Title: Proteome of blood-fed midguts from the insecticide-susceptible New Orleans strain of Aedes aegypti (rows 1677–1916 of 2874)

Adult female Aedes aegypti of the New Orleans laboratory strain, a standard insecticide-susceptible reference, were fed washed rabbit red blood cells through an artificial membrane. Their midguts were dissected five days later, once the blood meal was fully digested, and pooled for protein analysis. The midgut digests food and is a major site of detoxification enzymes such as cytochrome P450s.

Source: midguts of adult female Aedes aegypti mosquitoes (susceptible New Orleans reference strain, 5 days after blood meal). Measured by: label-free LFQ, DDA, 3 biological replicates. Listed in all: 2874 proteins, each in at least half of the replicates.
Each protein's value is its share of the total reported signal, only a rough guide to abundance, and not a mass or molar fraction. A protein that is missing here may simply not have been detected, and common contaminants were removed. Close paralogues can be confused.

1677. AaeL_AAEL000942 – ER membrane protein complex subunit 4 [Q17MQ6]: 37 ppm
1678. AaeL_AAEL011677 – Medium-chain acyl-CoA ligase ACSF2, mitochondrial [Q16PD8]: 37 ppm
1679. 23687633 – DNA-directed RNA polymerase subunit beta [J9E9C4]: 37 ppm
1680. AAEL012549 – Phospholipid-transporting ATPase [Q16LR7]: 37 ppm
1681. 5575100 – Uncharacterized protein [Q16PG1]: 37 ppm
1682. AaeL_AAEL014743 – AAEL014743-PA [Q16FI8]: 37 ppm
1683. AaeL_AAEL012012 – AAEL012012-PA [Q16NC1]: 37 ppm
1684. 5572732 – Uncharacterized protein [Q16U72]: 37 ppm
1685. AaeL_AAEL011314 – Epoxide hydrolase [Q16QD6]: 37 ppm
1686. 5572947 – Uncharacterized protein [Q16TQ1]: 37 ppm
1687. 5575752 – Uncharacterized protein [Q17HE9]: 37 ppm
1688. AaeL_AAEL011242 – UDP-glucose 6-dehydrogenase [Q16QM2]: 37 ppm
1689. 5564547 – Large ribosomal subunit protein bL19m [Q17D59]: 37 ppm
1690. AaeL_AAEL014504 – Phosphatidylglycerophosphatase and protein-tyrosine phosphatase 1 [Q16G69]: 37 ppm
1691. 5569147 – Uncharacterized protein [Q172E4]: 37 ppm
1692. AAEL005862 – AAEL005862-PA [Q178J3]: 37 ppm
1693. AAEL801249 – Guanine deaminase [Q17FY0]: 36 ppm
1694. 5575632 – Uncharacterized protein [Q16NI7]: 36 ppm
1695. REL1 – Dorsal isoform 1-A [Q534Q6]: 36 ppm
1696. AaeL_AAEL011240 – AAEL011240-PB [Q16QM5]: 36 ppm
1697. AaeL_AAEL003754 – AAEL003754-PA [Q0IFZ8]: 36 ppm
1698. AaeL_AAEL002551 – DNA topoisomerase I [Q17HT9]: 36 ppm
1699. 5568553 – Glutaredoxin-related protein 5, mitochondrial [Q17M81]: 36 ppm
1700. AaeL_AAEL010576 – AAEL010576-PT [Q16SI0]: 36 ppm
1701. 5568113 – Uncharacterized protein [Q175U6]: 36 ppm
1702. 5575808 – Ras-like protein 1 [Q16N58]: 36 ppm
1703. AaeL_AAEL000102 – AAEL000102-PB [Q17Q55]: 36 ppm
1704. 5568914 – Uncharacterized protein [Q172Z9]: 36 ppm
1705. 5571810 – Uncharacterized protein [Q17KI4]: 36 ppm
1706. AaeL_AAEL003609 – AAEL003609-PA [Q17F07]: 36 ppm
1707. AaeL_AAEL005709 – N-terminal methionine N(alpha)-acetyltransferase NatE [Q178Z8]: 36 ppm
1708. AaeL_AAEL002377 – Small nuclear ribonucleoprotein-associated protein [Q1HQD9]: 35 ppm
1709. AaeL_AAEL001861 – AAEL001861-PA [Q17JY3]: 35 ppm
1710. 5564994 – Small ribosomal subunit protein uS7m [Q17CL6]: 35 ppm
1711. AaeL_AAEL012161 – AAEL012161-PA [Q16MV6]: 35 ppm
1712. AAEL001794 – AAEL001794-PB [Q17K54]: 35 ppm
1713. 5578431 – CHK kinase-like domain-containing protein [Q17P58]: 35 ppm
1714. AaeL_AAEL000458 – AAEL000458-PA [Q1HRA0]: 35 ppm, seen in 2 of 3
1715. AaeL_AAEL001484 – Exportin-1 [Q17L27]: 35 ppm
1716. 5579929 – Uncharacterized protein [Q174T2]: 35 ppm
1717. AaeL_AAEL013731 – AAEL013731-PA [Q16IC0]: 35 ppm
1718. CYP9J27 – Cytochrome P450 [Q16FX1]: 35 ppm
1719. AaeL_AAEL007454 – AAEL007454-PA [Q171Z7]: 35 ppm
1720. AAEL003729 – Probable hydroxyacid-oxoacid transhydrogenase, mitochondrial [Q17EN4]: 35 ppm
1721. 5576151 – Partial AB-hydrolase lipase domain-containing protein [Q16MC7]: 35 ppm
1722. AaeL_AAEL006469 – RNA cytidine acetyltransferase [Q176B3]: 35 ppm
1723. 110681353 – Large ribosomal subunit protein bL17m [Q17FI8]: 35 ppm
1724. AaeL_AAEL003142 – Large ribosomal subunit protein bL21m [Q17G93]: 35 ppm
1725. 5573872 – RNA helicase [Q16RY3]: 35 ppm
1726. AaeL_AAEL006552 – AAEL006552-PA [Q175W0]: 35 ppm
1727. AaeL_AAEL005726 – AAEL005726-PA [Q0IFE3]: 35 ppm
1728. 5569091 – Large ribosomal subunit protein mL66 [Q172K6]: 35 ppm
1729. AaeL_AAEL009168 – AAEL009168-PA [Q16WN1]: 35 ppm
1730. 5564391 – Dolichyl-diphosphooligosaccharide--protein glycosyltransferase subunit STT3A [Q17DE3]: 35 ppm
1731. AAEL003595 – AAEL003595-PA [Q17F09]: 35 ppm
1732. 5572581 – Small nuclear ribonucleoprotein Sm D2 [Q16UH6]: 35 ppm
1733. AaeL_AAEL008328 – AAEL008328-PA [Q16Z33]: 35 ppm
1734. AaeL_AAEL010453 – AAEL010453-PA [Q16PS8]: 35 ppm
1735. AaeL_AAEL010538 – Translocation protein SEC62 [Q16SP5]: 35 ppm
1736. 5565281 – Ketoreductase domain-containing protein [Q16IJ6]: 35 ppm
1737. AaeL_AAEL010800 – AAEL010800-PA [Q16RW7]: 34 ppm
1738. AaeL_AAEL003645 – AAEL003645-PA [Q17EY3]: 34 ppm
1739. AaeL_AAEL014863 – glycogenin glucosyltransferase [Q16F85]: 34 ppm
1740. AaeL_AAEL001009 – AAEL001009-PA [Q17MI2]: 34 ppm
1741. ProPO1 – Prophenoloxidase [Q9GYW1]: 34 ppm
1742. AaeL_AAEL015041 – AAEL015041-PA [Q16ES8]: 34 ppm
1743. 5564781 – RNA helicase [Q17CT5]: 34 ppm
1744. 5567391 – Uncharacterized protein [Q177Q3]: 34 ppm
1745. 23687783 – DNA-directed RNA polymerase subunit [J9HHP4]: 34 ppm
1746. AaeL_AAEL007639 – AAEL007639-PA [Q171H5]: 34 ppm
1747. 5572522 – Uncharacterized protein [Q16UN1]: 34 ppm, seen in 2 of 3
1748. 5569471 – Phosphatidylinositol-3-phosphatase SAC1 [Q171G2]: 34 ppm
1749. 5571537 – Uncharacterized protein [Q16WR1]: 34 ppm
1750. AaeL_AAEL003285 – Translocating chain-associated membrane protein [Q1HRQ8]: 33 ppm
1751. AaeL_AAEL017207 – AAEL017207-PA [J9EB92]: 33 ppm
1752. 5570827 – Mitochondrial ribosomal protein L28 [Q1HQI0]: 33 ppm
1753. 5570480 – Uncharacterized protein [Q17LC2]: 33 ppm
1754. AaeL_AAEL009535 – AAEL009535-PA [Q16VL1]: 33 ppm
1755. 5577258 – Beta-lactamase-like protein 2 homolog [Q16K50]: 33 ppm
1756. 5580034 – Dolichol-phosphate mannosyltransferase subunit 1 [Q1HR12]: 33 ppm
1757. AAEL009316 – AAEL009316-PA [Q16W82]: 33 ppm
1758. 5573060 – BTB/POZ and Kelch domain-containing protein [Q1HR14]: 33 ppm
1759. AaeL_AAEL001844 – AAEL001844-PA [Q17K15]: 33 ppm
1760. AaeL_AAEL010776 – Zinc carboxypeptidase A 1 [Q16RZ5]: 33 ppm
1761. AaeL_AAEL008800 – Small ribosomal subunit protein mS26 [Q16XP5]: 33 ppm
1762. AaeL_AAEL002597 – AAEL002597-PA [Q17HQ7]: 33 ppm
1763. AaeL_AAEL013538 – AAEL013538-PA [Q16IV8]: 33 ppm
1764. AaeL_AAEL008671 – Mitochondrial fission 1 protein [Q16Y49]: 33 ppm
1765. AaeL_AAEL011496 – Chitinase domain-containing protein 1 [Q16PY6]: 33 ppm
1766. AaeL_AAEL000654 – Polypeptide N-acetylgalactosaminyltransferase [Q17NN5]: 33 ppm
1767. AaeL_AAEL009833 – Large ribosomal subunit protein mL46 [Q16UP8]: 33 ppm
1768. AaeL_AAEL015330 – AAEL015330-PA [Q16E88]: 33 ppm
1769. 5565420 – alpha-glucosidase [Q17NM0]: 32 ppm
1770. AaeL_AAEL004183 – AAEL004183-PA [Q0IFR6]: 32 ppm
1771. 5564379 – RNA helicase [Q16GE2]: 32 ppm
1772. AaeL_AAEL008582 – Small ribosomal subunit protein uS2m [Q16YD1]: 32 ppm
1773. AAEL006730 – AAEL006730-PA [Q174W9]: 32 ppm
1774. 5570847 – Uncharacterized protein [Q16Y94]: 32 ppm
1775. AaeL_AAEL007738 – NEDD8-activating enzyme E1 regulatory subunit [Q170Z9]: 32 ppm
1776. 5577060 – GB1/RHD3-type G domain-containing protein [Q17GF2]: 32 ppm
1777. AaeL_AAEL000049 – AAEL000049-PA [Q0C7B5]: 32 ppm
1778. AaeL_AAEL003720 – AAEL003720-PA [Q17EN3]: 32 ppm
1779. AaeL_AAEL008887 – Cytochrome c oxidase subunit [Q16XG8]: 32 ppm
1780. GAM1 [Q8T9U4]: 32 ppm
1781. AaeL_AAEL004465 – AAEL004465-PA [Q17CP6]: 32 ppm
1782. AaeL_AAEL009503 – AAEL009503-PA [Q0IEN1]: 32 ppm
1783. 5563689 – Pacifastin domain-containing protein [Q17NZ1]: 32 ppm
1784. 5572966 – Large ribosomal subunit protein mL51 [Q16TN5]: 32 ppm
1785. AaeL_AAEL007488 – AAEL007488-PA [Q171X2]: 32 ppm
1786. AaeL_AAEL008600 – Zinc carboxypeptidase A 1 [Q16YB7]: 32 ppm
1787. AaeL_AAEL000364 – AAEL000364-PA [Q0IE94]: 32 ppm
1788. 5571075 – Uncharacterized protein [Q16XP9]: 31 ppm
1789. AaeL_AAEL003588 – AAEL003588-PA [Q17F35]: 31 ppm
1790. AaeL_AAEL004661 – beta-N-acetylhexosaminidase [Q17C82]: 31 ppm
1791. 5566167 – Uncharacterized protein [Q17AP0]: 31 ppm
1792. AaeL_AAEL005839 – AAEL005839-PA [Q178N8]: 31 ppm
1793. AaeL_AAEL002240 – AAEL002240-PA [Q17IU1]: 31 ppm
1794. AaeL_AAEL009224 – AAEL009224-PB [Q16WH4]: 31 ppm
1795. AaeL_AAEL001833 – AAEL001833-PA [Q17K18]: 31 ppm
1796. AaeL_AAEL001427 – Hydroxysteroid dehydrogenase-like protein 2 [Q17L80]: 31 ppm
1797. AAEL009357 – AAEL009357-PA [Q16W30]: 31 ppm
1798. AaeL_AAEL001242 – Pseudouridylate synthase RPUSD2 [Q17LU3]: 31 ppm
1799. AaeL_AAEL004041 – AAEL004041-PA [Q17DW6]: 31 ppm
1800. AaeL_AAEL012264 – Large ribosomal subunit protein uL24m [Q16ML4]: 31 ppm
1801. 5566377 – K Homology domain-containing protein [Q17A95]: 31 ppm
1802. AaeL_AAEL009993 – AAEL009993-PA [Q16U82]: 31 ppm, seen in 2 of 3
1803. AaeL_AAEL009356 – AAEL009356-PA [Q16W34]: 31 ppm
1804. AaeL_AAEL015578 – Carboxylic ester hydrolase [Q1DGM1]: 31 ppm
1805. AaeL_AAEL000520 – AAEL000520-PA [Q17P57]: 31 ppm
1806. GSTZ1 [Q16NL9]: 31 ppm
1807. 5571427 – Uncharacterized protein [Q16WX8]: 31 ppm
1808. CTLGA2_b [Q16HZ2]: 31 ppm
1809. AaeL_AAEL008289 – AAEL008289-PA [Q16Z73]: 31 ppm
1810. AaeL_AAEL010665 – AAEL010665-PA [Q16S86]: 31 ppm
1811. 5576327 – Uncharacterized protein [Q0IGF5]: 31 ppm
1812. 5564319 – Uncharacterized protein [Q17NU0]: 31 ppm
1813. AaeL_AAEL013559 – AAEL013559-PA [Q16IU1]: 31 ppm
1814. AaeL_AAEL009659 – AAEL009659-PA [Q16V78]: 31 ppm
1815. 5575684 – Uncharacterized protein [Q16NF4]: 30 ppm
1816. 5565878 – Ubiquitin-like protein NEDD8 [Q17NI5]: 30 ppm
1817. AaeL_AAEL004288 – Serine/threonine-protein phosphatase [Q17D89]: 30 ppm
1818. 5579221 – Uncharacterized protein [Q16HD8]: 30 ppm
1819. AaeL_AAEL009547 – AAEL009547-PA [Q16VJ0]: 30 ppm
1820. AaeL_AAEL008661 – AAEL008661-PA [Q16Y55]: 30 ppm
1821. AaeL_AAEL006518 – Cytidine deaminase [Q0IF52]: 30 ppm
1822. AaeL_AAEL006079 – Mitochondrial nucleoid factor 1 [Q177P9]: 30 ppm
1823. AaeL_AAEL005819 – AAEL005819-PA [Q178Q0]: 30 ppm
1824. AAEL801120 – AAEL014187-PA [Q16H21]: 30 ppm
1825. AaeL_AAEL008315 – Transgelin [Q16Z48]: 30 ppm
1826. 5564078 – Uncharacterized protein [Q16GR0]: 30 ppm
1827. AAEL011136 – ATPase ASNA1 homolog [Q16MG9]: 30 ppm
1828. AaeL_AAEL009672 – AAEL009672-PA [Q16V66]: 30 ppm
1829. AaeL_AAEL000515 – AAEL000515-PA [Q17P55]: 30 ppm
1830. AaeL_AAEL011698 – mRNA cap guanine-N7 methyltransferase [Q16PB9]: 30 ppm
1831. AaeL_AAEL003733 – ubiquitinyl hydrolase 1 [Q17EP1]: 30 ppm
1832. AaeL_AAEL013269 – AAEL013269-PA [Q16JN4]: 30 ppm
1833. 5575717 – Large ribosomal subunit protein mL45 [Q16NB4]: 30 ppm
1834. 5574676 – Uncharacterized protein [Q16QD8]: 30 ppm
1835. AaeL_AAEL002527 – alpha-glucosidase [Q17I13]: 30 ppm
1836. 5570792 – Uncharacterized protein [Q16YF3]: 30 ppm
1837. AaeL_AAEL008740 – very-long-chain enoyl-CoA reductase [Q16XY3]: 30 ppm
1838. AaeL_AAEL006207 – AAEL006207-PA [Q176Z5]: 29 ppm
1839. AaeL_AAEL008061 – GPI ethanolamine phosphate transferase 1 [Q16ZU8]: 29 ppm
1840. AaeL_AAEL014310 – AAEL014310-PA [Q16GP4]: 29 ppm
1841. AaeL_AAEL008403 – AAEL008403-PA [Q16YW5]: 29 ppm
1842. AaeL_AAEL000955 – Autophagy-related protein 3 [Q17MR1]: 29 ppm
1843. AaeL_AAEL014564 – AAEL014564-PA [Q1DH65]: 29 ppm
1844. AaeL_AAEL013147 – Dystroglycan 1 [Q16K20]: 29 ppm
1845. AaeL_AAEL008154 – AAEL008154-PA [Q16ZK7]: 29 ppm
1846. 5566139 – Uncharacterized protein [Q9BMG5]: 29 ppm
1847. 5572371 – Uncharacterized protein [Q16UY0]: 29 ppm
1848. AaeL_AAEL010584 – AAEL010584-PA [Q16SI7]: 29 ppm
1849. AaeL_AAEL006069 – AAEL006069-PA [Q177N2]: 29 ppm
1850. AAEL002839 – AAEL002839-PA [Q17GZ0]: 29 ppm
1851. AaeL_AAEL007898 – AAEL007898-PA [Q170I4]: 29 ppm
1852. AaeL_AAEL004063 – AAEL004063-PA [Q17DU2]: 29 ppm
1853. AaeL_AAEL010027 – AAEL010027-PA [Q16U46]: 29 ppm
1854. 5574196 – Uncharacterized protein [Q17IM2]: 29 ppm
1855. AAEL004607 – Adenylyltransferase and sulfurtransferase MOCS3 [Q17CA7]: 29 ppm
1856. 5571035 – DNA-directed RNA polymerase II subunit RPB3 [Q16XU4]: 29 ppm
1857. AaeL_AAEL006031 – Large subunit GTPase 1 homolog [Q177U6]: 29 ppm
1858. AaeL_AAEL008317 – AAEL008317-PA [Q16Z54]: 29 ppm
1859. Q93104 – Enhancer of rudimentary homolog: 29 ppm
1860. 5570040 – Single domain-containing protein [Q17PX2]: 29 ppm
1861. AaeL_AAEL014505 – Succinate dehydrogenase [ubiquinone] cytochrome b small subunit [Q1HR55]: 29 ppm, seen in 2 of 3
1862. AaeL_AAEL005305 – AAEL005305-PA [Q17AG1]: 29 ppm
1863. AaeL_AAEL006908 – AAEL006908-PA [Q16TB2]: 29 ppm
1864. 5574431 – Protein alan shepard [Q16QW9]: 29 ppm, seen in 2 of 3
1865. AaeL_AAEL001974 – AAEL001974-PA [Q17JM5]: 29 ppm
1866. AAEL003970 – AAEL003970-PA [Q17E30]: 29 ppm
1867. AaeL_AAEL003368 – AAEL003368-PA [Q17FJ9]: 29 ppm
1868. 5578935 – Bifunctional coenzyme A synthase [Q0IFZ2]: 29 ppm
1869. AaeL_AAEL009930 – AAEL009930-PA [Q16UE8]: 29 ppm
1870. AaeL_AAEL009681 – Rhomboid-like protein [Q16V56]: 29 ppm
1871. AaeL_AAEL017566 – DNA ligase [J9HJ51]: 28 ppm
1872. AaeL_AAEL006033 – Dihydroorotate dehydrogenase (quinone), mitochondrial [Q177S6]: 28 ppm
1873. AaeL_AAEL014159 – AAEL014159-PA [Q16H53]: 28 ppm
1874. AaeL_AAEL014026 – AAEL014026-PA [Q16HH0]: 28 ppm
1875. 5568707 – Uncharacterized protein [Q173P7]: 28 ppm
1876. AAEL005122 – AAEL005122-PA [Q17B28]: 28 ppm
1877. AaeL_AAEL005150 – Large ribosomal subunit protein uL23m [Q17AY4]: 28 ppm
1878. 5564724 – Uncharacterized protein [Q17CX4]: 28 ppm
1879. AAEL000898 – Carboxylic ester hydrolase [Q17MV4]: 28 ppm
1880. 5569749 – AB hydrolase-1 domain-containing protein [Q170K7]: 28 ppm
1881. 5575009 – Uncharacterized protein [Q16PP1]: 28 ppm
1882. AaeL_AAEL002493 – NADP-retinol dehydrogenase [Q17I51]: 28 ppm
1883. AaeL_AAEL000264 – Phospholipase [Q17PR0]: 28 ppm
1884. 5566141 – Uncharacterized protein [Q17AT2]: 28 ppm
1885. 5575012 – protein-serine/threonine phosphatase [Q16PP2]: 28 ppm
1886. AAEL005544 – AAEL005544-PA [Q179P3]: 28 ppm
1887. AaeL_AAEL017455 – AAEL017455-PA [J9HHX4]: 28 ppm
1888. 5579024 – Large ribosomal subunit protein bL20m [Q16HN7]: 28 ppm
1889. 5571015 – Uncharacterized protein [Q16XW5]: 28 ppm
1890. 5573866 – Uncharacterized protein [Q16RX6]: 28 ppm
1891. 5579157 – Uncharacterized protein [Q16HG7]: 28 ppm
1892. AAEL010738 – Anion exchange protein [Q16S12]: 28 ppm
1893. AaeL_AAEL009529 – AAEL009529-PA [Q16VK8]: 28 ppm
1894. 5567242 – Uncharacterized protein [Q17MT0]: 28 ppm
1895. CYP9M9 – AAEL001807-PA [Q17K46]: 28 ppm
1896. 5563977 – Uncharacterized protein [Q17DX3]: 27 ppm
1897. 5568725 – Uncharacterized protein [Q173M6]: 27 ppm
1898. 5566521 – carnitine O-palmitoyltransferase [Q179Z5]: 27 ppm
1899. 5580058 – Uncharacterized protein [Q17J36]: 27 ppm
1900. AaeL_AAEL000330 – Multifunctional methyltransferase subunit TRM112-like protein [Q1HRC8]: 27 ppm
1901. AaeL_AAEL000090 – Secretory carrier-associated membrane protein [Q0C739]: 27 ppm
1902. 5563946 – Replication protein A C-terminal domain-containing protein [Q16GV5]: 27 ppm
1903. AaeL_AAEL005659 – AAEL005659-PA [Q179E7]: 27 ppm
1904. 5577272 – Coatomer subunit zeta [J9HTQ2]: 27 ppm
1905. 5570063 – Uncharacterized protein [Q17LJ3]: 27 ppm
1906. 5576696 – mitogen-activated protein kinase kinase [Q16L96]: 27 ppm
1907. AAEL000770 – Lissencephaly-1 homolog [Q17N69]: 27 ppm
1908. AaeL_AAEL005426 – Annexin [Q17A52]: 27 ppm
1909. AaeL_AAEL000180 – Large ribosomal subunit protein uL18m [Q17PZ3]: 27 ppm
1910. AaeL_AAEL012849 – AAEL012849-PA [Q16KW6]: 27 ppm
1911. AaeL_AAEL014436 – AAEL014436-PA [Q16GB6]: 27 ppm
1912. AaeL_AAEL004575 – Beta-galactosidase [Q17CH5]: 27 ppm
1913. 5570540 – LEM domain-containing protein [Q17LB2]: 27 ppm, seen in 2 of 3
1914. AaeL_AAEL006953 – AAEL006953-PA [Q174C3]: 27 ppm
1915. 5568308 – N-terminal amino-acid N(alpha)-acetyltransferase NatA [Q1HQZ2]: 26 ppm
1916. 5570204 – RRM domain-containing protein [Q16ZL1]: 26 ppm